Title: Mus musculus Pla2g6 (85/88 kDa calcium-independent phospholipase A2)

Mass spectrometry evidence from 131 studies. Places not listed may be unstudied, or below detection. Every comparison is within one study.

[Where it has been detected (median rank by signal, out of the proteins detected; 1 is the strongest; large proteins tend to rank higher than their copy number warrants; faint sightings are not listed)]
  sperm | no. 790 of 4200 (3 studies, 620 to 880)
  round spermatids | no. 1200 of 6100 (2 studies, 1000 to 1400)
  testis | no. 1500 of 5500 (8 studies, middle half 1100 to 2400)
  heart left ventricle | no. 1700 of 5000 (1 study)
  quadriceps muscle | no. 2000 of 4700 (2 studies, 670 to 3400)
  CGR8 cells | no. 2700 of 6000 (1 study)
  NSC-34 cells | no. 2800 of 6300 (1 study)
  striatum | no. 3000 of 6500 (3 studies, 2900 to 3700)
  lung fibroblasts | no. 3200 of 7100 (1 study)
  kidney | no. 4000 of 11000 (1 study)
  liver | no. 3000 of 5800 (42 studies, middle half 2600 to 3300)
  late 2-cell embryo | no. 2800 of 5200 (2 studies, 2600 to 3000)
  brown adipose tissue | no. 3000 of 5700 (4 studies, 2700 to 5300)
  late 1-cell embryo | no. 2900 of 5200 (2 studies, 2900 to 3000)
  MII oocytes | no. 3000 of 5200 (2 studies, 2900 to 3000)
  full-grown oocytes | no. 2700 of 4200 (1 study)
  pancreatic islets | no. 4000 of 8400 (3 studies, 3200 to 5300)
  cortical astrocytes | no. 3600 of 6500 (1 study)
  gonadal adipose tissue | no. 3600 of 6400 (1 study)
  thalamus | no. 4200 of 8800 (1 study)
  podocytes | no. 3900 of 7400 (1 study)
  brain | no. 4000 of 7500 (10 studies, middle half 3500 to 4600)
  iKras PDAC cells | no. 3300 of 5100 (1 study)
  hippocampus | no. 4000 of 7300 (5 studies, 3400 to 5300)
  spleen | no. 4400 of 8800 (2 studies, 3000 to 5800)
  MIN6 cells | no. 4300 of 8300 (1 study)
  B16 cells | no. 3600 of 5600 (1 study)
  kidney tubules | no. 3700 of 6100 (2 studies, 3500 to 3900)
  midbrain | no. 3400 of 5100 (1 study)
  gonadal white adipocytes | no. 4200 of 7600 (1 study)
  oocytes | no. 3300 of 4700 (2 studies, 2600 to 4100)
  embryonic stem cells | no. 3700 of 5900 (8 studies, middle half 3300 to 4300)
  hypothalamus | no. 4000 of 6700 (2 studies)
  cancer-associated fibroblasts | no. 3600 of 5500 (1 study)
  visceral adipose tissue | no. 4600 of 8700 (1 study)
  mini-oocytes | no. 3800 of 6000 (1 study)
  retina | no. 4000 of 6700 (2 studies, 4000 to 4100)
  subcutaneous adipose tissue | no. 4600 of 8700 (1 study)
  cerebellum | no. 4000 of 6300 (2 studies, 3800 to 4100)
  lung | no. 4700 of 8800 (2 studies, 4300 to 5200)
  subcutaneous white adipose tissue | no. 4000 of 6100 (3 studies, 3200 to 5100)
  hepatocytes | no. 4500 of 7700 (2 studies, 4300 to 4800)
  Hepa 1-6 cells | no. 4600 of 7800 (1 study)
  cerebral cortex | no. 4400 of 7000 (5 studies, 3900 to 4600)
  N9 microglia | no. 4200 of 6300 (1 study)
  hepatoma cells | no. 5000 of 8600 (1 study)
  glomeruli | no. 5600 of 9700 (1 study)
  pluripotent stem cells | no. 4800 of 7000 (1 study)
  kidney glomerulus | no. 5900 of 8800 (1 study)
  primary neurons | no. 6400 of 9200 (1 study)

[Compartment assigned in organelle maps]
  cytoplasm | liver

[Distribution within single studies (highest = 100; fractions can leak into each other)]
  liver 100, brain 57, kidney 49
  fractions of neural stem cells: nucleus 100, whole 37, cytosol 28

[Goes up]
  TLR9 ligand added vs none, in Rock1 knockout B cells stimulated with anti-IgM and anti-CD40 — splenic CD23+ B cells from mice, purified and stimulated in vitro — 1.4× (n=4)
  4 weeks vs 1 week of age — brain of C57BL/6J mice — 1.5× (n=9)
  48 h of epiblast-like cell induction vs untreated — mouse embryonic stem cells (E14TG2a) differentiated towards epiblast-like cells — 1.6× (n=4)
  72 h of epiblast-like cell induction vs untreated — mouse embryonic stem cells (E14TG2a) differentiated towards epiblast-like cells — 1.6× (n=4)
  high-fat diet alternating with ketogenic diet vs high-fat diet alone — liver of adult male C57BL/6J mice — 1.6× (n=2)
  lanifibranor (30 mg/kg, 21 days) vs vehicle — liver of female Lal-/- (lysosomal acid lipase-deficient) mice — 2.2× (n=4)
  hepatocyte-specific Atg7 knockout vs control — cytoplasmic fraction of livers from 3-month-old C57BL/6 mice — 2.3×
  hepatocyte Atg7 knockout with p62 S351A vs control — cytoplasmic fraction of livers from 3-month-old C57BL/6 mice — 1.7×
  tetrathiomolybdate (48 h) vs untreated — mouse EO771.ML1 mammary tumour cells — 1.3×
  postnatal day 5 vs day 2 — oocytes isolated from mouse ovaries — 1.8× (n=6)
  zygotene vs leptotene spermatocytes — sorted male germ cells from mouse testis — 2.1× (n=3)
  early diplotene vs late pachytene spermatocytes — sorted male germ cells from mouse testis — 1.6× (n=3)
  cold (5 °C) vs thermoneutral (30 °C), 3 weeks — subcutaneous white adipose tissue of male C57BL/6J mice — 1.6× (n=5)

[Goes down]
  Igf2 GGCT motif deletion vs wild type — C2C12 mouse myoblast cell lysates — 1.6×
  wild-type C. rodentium-attached cells (6 dpi) vs uninfected — EpCAM+ colonic epithelial cells sorted from distal colon of C57BL/6 mice — 1.7× (n=3)
  CRM12 C. rodentium-attached cells (6 dpi) vs uninfected — EpCAM+ colonic epithelial cells sorted from distal colon of C57BL/6 mice — 1.5× (n=3)
  2i + LIF medium vs serum + LIF medium — 46C mouse embryonic stem cells — 1.7× (n=2)
  72 h vs 0 h — mouse embryonic stem cell-derived gastruloids — 1.7× (n=3)
  96 h vs 0 h — mouse embryonic stem cell-derived gastruloids — quantified only in 0 h (n=3)
  120 h vs 0 h — mouse embryonic stem cell-derived gastruloids — quantified only in 0 h (n=3)
  6-AN/Cys@ZIF-8 (24 h) vs untreated — mouse Hepa1-6 hepatoma cells — 1.7× (n=4)
  4 weeks vs 1 week of age — liver of C57BL/6J mice — 1.5× (n=10)
  hepatocyte Tsc1 knockout vs wild type — livers of adult female mice after 24 h fasting — 1.5× (n=4)
  hepatocyte Tsc1 knockout with RagA GTP vs wild type — livers of adult female mice after 24 h fasting — 1.6× (n=4)
  cold (5 °C) vs thermoneutral (30 °C), 3 weeks — liver of male C57BL/6J mice — 1.9× (n=8)
  C26 tumour-bearing cachexia vs PBS control, both vehicle-treated — liver of adult male CD2F1 mice — 2.1× (n=4)
  treadmill exercise training vs sedentary, both on a high-fat diet — liver of mice — 1.5× (n=8)
  4F mini-oocytes (day 21) vs in vivo fully grown oocytes — oocyte-like cells (mini-oocytes) induced in culture from mouse embryonic stem cells vs fully grown oocytes collected from ovaries of mice — 1.8× (n=3)
  8F mini-oocytes (day 21) vs in vivo fully grown oocytes — oocyte-like cells (mini-oocytes) induced in culture from mouse embryonic stem cells vs fully grown oocytes collected from ovaries of mice — 2× (n=3)
  Pkp2 conditional knockout vs control — right ventricle of mice — 1.4× (n=5)
  human aromatase overexpression (AROM+) vs wild type — testis of 11-month-old male mice — 2.4× (n=3)
  Mov10l1 conditional knockout vs littermate control — testes of adult mice — 3.2× (n=5)
  NHWD870 (4 mg/kg, 3 weeks) vs untreated — testis of six-week-old male C57 mice — 1.5× (n=3)

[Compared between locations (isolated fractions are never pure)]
  cerebellum vs frontal cortex — Mus musculus — 1.6× lower (n=8)
  cTECs vs mTECs — Mus musculus — 1.3× higher (n=3)
  liver vs brain — Mus musculus — 1.8× higher (n=2)
  nucleus vs whole cell input — mouse neural stem cells — 2.6× higher (n=4)
  nucleus vs cytosol — mouse neural stem cells — 3.5× higher (n=4)